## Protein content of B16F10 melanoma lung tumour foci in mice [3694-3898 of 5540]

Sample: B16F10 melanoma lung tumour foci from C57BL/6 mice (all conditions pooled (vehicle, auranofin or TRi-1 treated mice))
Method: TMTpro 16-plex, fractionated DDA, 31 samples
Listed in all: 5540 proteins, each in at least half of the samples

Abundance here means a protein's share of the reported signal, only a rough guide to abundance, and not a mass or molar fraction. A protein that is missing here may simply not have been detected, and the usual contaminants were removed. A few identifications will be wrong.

| Rank | Symbol | Protein | Share (ppm) |
| --- | --- | --- | --- |
| 3694 | Mtmr4 | Phosphatidylinositol-3,5-bisphosphate 3-phosphatase MTMR4 | 18 |
| 3695 | Scamp4 | Secretory carrier-associated membrane protein 4 | 18 |
| 3696 | Hltf | Helicase-like transcription factor | 17 |
| 3697 | Cdc123 | Translation initiation factor eIF2 assembly protein | 17 |
| 3698 | Cpped1 | Serine/threonine-protein phosphatase CPPED1 | 17 |
| 3699 | Kpna1 | Importin subunit alpha-5 | 17 |
| 3700 | Stk3 | Serine/threonine-protein kinase 3 | 17 |
| 3701 | Mix23 | Protein MIX23 | 17 |
| 3702 | Cwc22 | Pre-mRNA-splicing factor CWC22 homolog | 17 |
| 3703 | Gtpbp1 | GTP-binding protein 1 | 17 |
| 3704 | Coq6 | Ubiquinone biosynthesis monooxygenase COQ6, mitochondrial | 17 |
| 3705 | Mrps9 | Small ribosomal subunit protein uS9m | 17 |
| 3706 | Rad23b | UV excision repair protein RAD23 homolog B | 17 |
| 3707 | Txndc9 | Thioredoxin domain-containing protein 9 | 17 |
| 3708 | P4ha2 | Prolyl 4-hydroxylase subunit alpha-2 | 17 |
| 3709 | Nup88 | Nuclear pore complex protein Nup88 | 17 |
| 3710 | Mtmr10 | Myotubularin-related protein 10 | 17 |
| 3711 | Cul4b | Cullin-4B | 17 |
| 3712 | Ylpm1 | YLP motif-containing protein 1 | 17 |
| 3713 | Cdk5 | Cyclin-dependent kinase 5 | 17 |
| 3714 | Klc2 | Kinesin light chain 2 | 17 |
| 3715 | Itga2b | Integrin alpha-IIb | 17 |
| 3716 | Abraxas2 | BRISC complex subunit Abraxas 2 | 17 |
| 3717 | Syap1 | Synapse-associated protein 1 | 17 |
| 3718 | Irf2bpl | Probable E3 ubiquitin-protein ligase IRF2BPL | 17 |
| 3719 | Anapc7 | Anaphase-promoting complex subunit 7 | 17 |
| 3720 | Prune1 | Exopolyphosphatase PRUNE1 | 17 |
| 3721 | Opa3 | Optic atrophy 3 protein homolog | 17 |
| 3722 | Tbc1d15 | TBC1 domain family member 15 | 17 |
| 3723 | Ltn1 | E3 ubiquitin-protein ligase listerin | 17 |
| 3724 | Heatr5a | HEAT repeat-containing protein 5A | 17 |
| 3725 | Nckipsd | NCK-interacting protein with SH3 domain | 17 |
| 3726 | Tsr1 | Pre-rRNA-processing protein TSR1 homolog | 17 |
| 3727 | Gatm | Glycine amidinotransferase, mitochondrial | 17 |
| 3728 | Map3k7 | Mitogen-activated protein kinase kinase kinase 7 | 17 |
| 3729 | Dok1 | Docking protein 1 | 17 |
| 3730 | Mbnl2 | Muscleblind-like protein 2 | 17 |
| 3731 | Sos1 | Son of sevenless homolog 1 | 17 |
| 3732 | Tsen34 | tRNA-splicing endonuclease subunit Sen34 | 17 |
| 3733 | Baiap2l1 | BAR/IMD domain-containing adapter protein 2-like 1 | 17 |
| 3734 | Msto1 | Protein misato homolog 1 | 17 |
| 3735 | Fbxl20 | F-box/LRR-repeat protein 20 | 17 |
| 3736 | Rpl7l1 | Large ribosomal subunit protein uL30-like 1 | 17 |
| 3737 | Rftn1 | Raftlin | 17 |
| 3738 | Ube2h | Ubiquitin-conjugating enzyme E2 H | 17 |
| 3739 | Tmem205 | Transmembrane protein 205 | 17 |
| 3740 | Mrps28 | Small ribosomal subunit protein bS1m | 17 |
| 3741 | Chmp7 | Charged multivesicular body protein 7 | 17 |
| 3742 | Ube2v2 | Ubiquitin-conjugating enzyme E2 variant 2 | 16 |
| 3743 | Trim65 | E3 ubiquitin-protein ligase TRIM65 | 16 |
| 3744 | Pdk1 | [Pyruvate dehydrogenase (acetyl-transferring)] kinase isozyme 1, mitochondrial | 16 |
| 3745 | Cog6 | Conserved oligomeric Golgi complex subunit 6 | 16 |
| 3746 | Camsap2 | Calmodulin-regulated spectrin-associated protein 2 | 16 |
| 3747 | IntS13 | Integrator complex subunit 13 | 16 |
| 3748 | Raf1 | RAF proto-oncogene serine/threonine-protein kinase | 16 |
| 3749 | Fgf1 | Fibroblast growth factor 1 | 16 |
| 3750 | Loxl3 | Lysyl oxidase homolog 3 | 16 |
| 3751 | Cog2 | Conserved oligomeric Golgi complex subunit 2 | 16 |
| 3752 | Mia3 | Transport and Golgi organization protein 1 homolog | 16 |
| 3753 | Cmbl | Carboxymethylenebutenolidase homolog | 16 |
| 3754 | Hebp1 | Heme-binding protein 1 | 16 |
| 3755 | Grcc10 | Protein C10 | 16 |
| 3756 | Ltbp1 | Latent-transforming growth factor beta-binding protein 1 | 16 |
| 3757 | Lpcat3 | Lysophospholipid acyltransferase 5 | 16 |
| 3758 | Mrpl15 | Large ribosomal subunit protein uL15m | 16 |
| 3759 | Fcgr4 | Low affinity immunoglobulin gamma Fc region receptor III-A | 16 |
| 3760 | Calcoco1 | Calcium-binding and coiled-coil domain-containing protein 1 | 16 |
| 3761 | Cygb | Cytoglobin | 16 |
| 3762 | Vps50 | Syndetin | 16 |
| 3763 | Pcbd1 | Pterin-4-alpha-carbinolamine dehydratase | 16 |
| 3764 | Arl2 | ADP-ribosylation factor-like protein 2 | 16 |
| 3765 | Aida | Axin interactor, dorsalization-associated protein | 16 |
| 3766 | Ubxn7 | UBX domain-containing protein 7 | 16 |
| 3767 | Arpp19 | cAMP-regulated phosphoprotein 19 | 16 |
| 3768 | Chd2 | Chromodomain-helicase-DNA-binding protein 2 | 16 |
| 3769 | Exoc2 | Exocyst complex component 2 | 16 |
| 3770 | Gpx7 | Glutathione peroxidase 7 | 16 |
| 3771 | Hddc2 | 5'-deoxynucleotidase HDDC2 | 16 |
| 3772 | Gfm2 | Ribosome-releasing factor 2, mitochondrial | 16 |
| 3773 | Pum2 | Pumilio homolog 2 | 16 |
| 3774 | Wdr46 | WD repeat-containing protein 46 | 16 |
| 3775 | Ap5s1 | AP-5 complex subunit sigma-1 | 16 |
| 3776 | Ndrg2 | Protein NDRG2 | 16 |
| 3777 | Mapre3 | Microtubule-associated protein RP/EB family member 3 | 16 |
| 3778 | Rab23 | Ras-related protein Rab-23 | 16 |
| 3779 | Dph5 | Diphthine methyl ester synthase | 16 |
| 3780 | Anapc5 | Anaphase-promoting complex subunit 5 | 16 |
| 3781 | Lmcd1 | LIM and cysteine-rich domains protein 1 | 16 |
| 3782 | Use1 | Vesicle transport protein USE1 | 16 |
| 3783 | Calhm6 | Calcium homeostasis modulator protein 6 | 16 |
| 3784 | Vps41 | Vacuolar protein sorting-associated protein 41 homolog | 16 |
| 3785 | Chpf | Chondroitin sulfate synthase 2 | 16 |
| 3786 | Ring1 | E3 ubiquitin-protein ligase RING1 | 16 |
| 3787 | Elovl1 | Very long chain fatty acid elongase 1 | 16 |
| 3788 | Cpsf2 | Cleavage and polyadenylation specificity factor subunit 2 | 16 |
| 3789 | Mvd | Diphosphomevalonate decarboxylase | 16 |
| 3790 | Emc4 | ER membrane protein complex subunit 4 | 16 |
| 3791 | Faim | Fas apoptotic inhibitory molecule 1 | 16 |
| 3792 | Kifap3 | Kinesin-associated protein 3 | 16 |
| 3793 | Creb1 | Cyclic AMP-responsive element-binding protein 1 | 16 |
| 3794 | Fbxo30 | F-box only protein 30 | 16 |
| 3795 | Smarcb1 | SWI/SNF-related matrix-associated actin-dependent regulator of chromatin subfamily B member 1 | 16 |
| 3796 | Pym1 | Partner of Y14 and mago | 16 |
| 3797 | Stambp | STAM-binding protein | 16 |
| 3798 | Cnot4 | CCR4-NOT transcription complex subunit 4 | 16 |
| 3799 | Hsd17b7 | 3-keto-steroid reductase/17-beta-hydroxysteroid dehydrogenase 7 | 16 |
| 3800 | Dpf2 | Zinc finger protein ubi-d4 | 16 |
| 3801 | Arid2 | AT-rich interactive domain-containing protein 2 | 16 |
| 3802 | Khdc4 | KH homology domain-containing protein 4 | 16 |
| 3803 | Cep250 | Centrosome-associated protein CEP250 | 16 |
| 3804 | Lsm5 | U6 snRNA-associated Sm-like protein LSm5 | 16 |
| 3805 | Phax | Phosphorylated adapter RNA export protein | 16 |
| 3806 | Nf1 | Neurofibromin | 16 |
| 3807 | Golga7 | Golgin subfamily A member 7 | 16 |
| 3808 | Pip4k2a | Phosphatidylinositol 5-phosphate 4-kinase type-2 alpha | 16 |
| 3809 | Stab1 | Stabilin-1 | 16 |
| 3810 | Ighg1 | Ig gamma-1 chain C region secreted form | 16 |
| 3811 | Natd1 | Protein NATD1 | 16 |
| 3812 | Cept1 | Choline/ethanolaminephosphotransferase 1 | 16 |
| 3813 | Pdgfra | Platelet-derived growth factor receptor alpha | 16 |
| 3814 | Mad1l1 | Mitotic spindle assembly checkpoint protein MAD1 | 16 |
| 3815 | Rab31 | Ras-related protein Rab-31 | 16 |
| 3816 | Kpna3 | Importin subunit alpha-4 | 15 |
| 3817 | Ate1 | Arginyl-tRNA--protein transferase 1 | 15 |
| 3818 | Faah | Fatty-acid amide hydrolase 1 | 15 |
| 3819 | Fgr | Tyrosine-protein kinase Fgr | 15 |
| 3820 | Dcaf1 | DDB1- and CUL4-associated factor 1 | 15 |
| 3821 | Q8WUR0 | Protein C19orf12 homolog | 15 |
| 3822 | Commd7 | COMM domain-containing protein 7 | 15 |
| 3823 | Tmcc3 | Transmembrane and coiled-coil domain protein 3 | 15 |
| 3824 | Stard13 | StAR-related lipid transfer protein 13 | 15 |
| 3825 | Pde6d | Retinal rod rhodopsin-sensitive cGMP 3',5'-cyclic phosphodiesterase subunit delta | 15 |
| 3826 | Nme3 | Nucleoside diphosphate kinase 3 | 15 |
| 3827 | Ca8 | Carbonic anhydrase-related protein | 15 |
| 3828 | Sgcd | Delta-sarcoglycan | 15 |
| 3829 | Gpkow | G-patch domain and KOW motifs-containing protein | 15 |
| 3830 | Fhl3 | Four and a half LIM domains protein 3 | 15 |
| 3831 | Atp9a | Probable phospholipid-transporting ATPase IIA | 15 |
| 3832 | Trim47 | E3 ubiquitin-protein ligase TRIM47 | 15 |
| 3833 | Braf | Serine/threonine-protein kinase B-raf | 15 |
| 3834 | Otulin | Ubiquitin thioesterase otulin | 15 |
| 3835 | Srp9 | Signal recognition particle 9 kDa protein | 15 |
| 3836 | Hax1 | HCLS1-associated protein X-1 | 15 |
| 3837 | Sccpdh | Saccharopine dehydrogenase-like oxidoreductase | 15 |
| 3838 | Ptpn9 | Tyrosine-protein phosphatase non-receptor type 9 | 15 |
| 3839 | Ube4b | Ubiquitin conjugation factor E4 B | 15 |
| 3840 | Mrpl19 | Large ribosomal subunit protein bL19m | 15 |
| 3841 | Gtf2e2 | General transcription factor IIE subunit 2 | 15 |
| 3842 | Mrpl55 | Large ribosomal subunit protein mL55 | 15 |
| 3843 | Mrpl43 | Large ribosomal subunit protein mL43 | 15 |
| 3844 | Ddx27 | Probable ATP-dependent RNA helicase DDX27 | 15 |
| 3845 | Dtd1 | D-aminoacyl-tRNA deacylase 1 | 15 |
| 3846 | Vipas39 | Spermatogenesis-defective protein 39 homolog | 15 |
| 3847 | RO60 | RNA-binding protein Ro60 | 15 |
| 3848 | Slc6a14 | Sodium- and chloride-dependent neutral and basic amino acid transporter B(0+) | 15 |
| 3849 | Dguok | Deoxyguanosine kinase, mitochondrial | 15 |
| 3850 | Ythdf1 | YTH domain-containing family protein 1 | 15 |
| 3851 | Lyplal1 | Lysophospholipase-like protein 1 | 15 |
| 3852 | Papss2 | Bifunctional 3'-phosphoadenosine 5'-phosphosulfate synthase 2 | 15 |
| 3853 | Qrich1 | Transcriptional regulator QRICH1 | 15 |
| 3854 | Mrps2 | Small ribosomal subunit protein uS2m | 15 |
| 3855 | Cul7 | Cullin-7 | 15 |
| 3856 | Gnl3 | Guanine nucleotide-binding protein-like 3 | 15 |
| 3857 | Ppp1r12b | Protein phosphatase 1 regulatory subunit 12B | 15 |
| 3858 | Chmp5 | Charged multivesicular body protein 5 | 15 |
| 3859 | Themis2 | Protein THEMIS2 | 15 |
| 3860 | Prxl2a | Peroxiredoxin-like 2A | 15 |
| 3861 | Osbpl6 | Oxysterol-binding protein-related protein 6 | 15 |
| 3862 | Rexo4 | RNA exonuclease 4 | 15 |
| 3863 | Prkab1 | 5'-AMP-activated protein kinase subunit beta-1 | 15 |
| 3864 | Tubgcp3 | Gamma-tubulin complex component 3 | 15 |
| 3865 | Ercc2 | General transcription and DNA repair factor IIH helicase subunit XPD | 15 |
| 3866 | Atp11c | Phospholipid-transporting ATPase 11C | 15 |
| 3867 | Gnai1 | Guanine nucleotide-binding protein G(i) subunit alpha-1 | 15 |
| 3868 | Pvalb | Parvalbumin alpha | 15 |
| 3869 | Sdf4 | 45 kDa calcium-binding protein | 15 |
| 3870 | L3hypdh | Trans-L-3-hydroxyproline dehydratase | 15 |
| 3871 | Gid8 | Glucose-induced degradation protein 8 homolog | 15 |
| 3872 | Gtf3c5 | General transcription factor 3C polypeptide 5 | 15 |
| 3873 | Ppp3cb | Serine/threonine-protein phosphatase 2B catalytic subunit beta isoform | 15 |
| 3874 | Paox | Peroxisomal N(1)-acetyl-spermine/spermidine oxidase | 15 |
| 3875 | Armc6 | Armadillo repeat-containing protein 6 | 15 |
| 3876 | Pcbp4 | Poly(rC)-binding protein 4 | 15 |
| 3877 | Jagn1 | Protein jagunal homolog 1 | 15 |
| 3878 | Ptpn18 | Tyrosine-protein phosphatase non-receptor type 18 | 15 |
| 3879 | Tdrd7 | Tudor domain-containing protein 7 | 15 |
| 3880 | Rgl2 | Ral guanine nucleotide dissociation stimulator-like 2 | 15 |
| 3881 | Mre11 | Double-strand break repair protein MRE11 | 15 |
| 3882 | Tkfc | Triokinase/FMN cyclase | 15 |
| 3883 | Rin3 | Ras and Rab interactor 3 | 15 |
| 3884 | Lrrc8a | Volume-regulated anion channel subunit LRRC8A | 15 |
| 3885 | Map3k2 | Mitogen-activated protein kinase kinase kinase 2 | 15 |
| 3886 | Sh3pxd2a | SH3 and PX domain-containing protein 2A | 15 |
| 3887 | Tbck | TBC domain-containing protein kinase-like protein | 14 |
| 3888 | Acsf3 | Malonate--CoA ligase ACSF3, mitochondrial | 14 |
| 3889 | Spta1 | Spectrin alpha chain, erythrocytic 1 | 14 |
| 3890 | Pals2 | Protein PALS2 | 14 |
| 3891 | R3hcc1l | Coiled-coil domain-containing protein R3HCC1L | 14 |
| 3892 | Trmt1l | tRNA (guanine(27)-N(2))-dimethyltransferase | 14 |
| 3893 | Ston1 | Stonin-1 | 14 |
| 3894 | Stx3 | Syntaxin-3 | 14 |
| 3895 | Slc35b2 | Adenosine 3'-phospho 5'-phosphosulfate transporter 1 | 14 |
| 3896 | Map2 | Microtubule-associated protein 2 | 14 |
| 3897 | Rtn4ip1 | NAD(P)H oxidoreductase RTN4IP1, mitochondrial | 14 |
| 3898 | Ccdc90b | Coiled-coil domain-containing protein 90B, mitochondrial | 14 |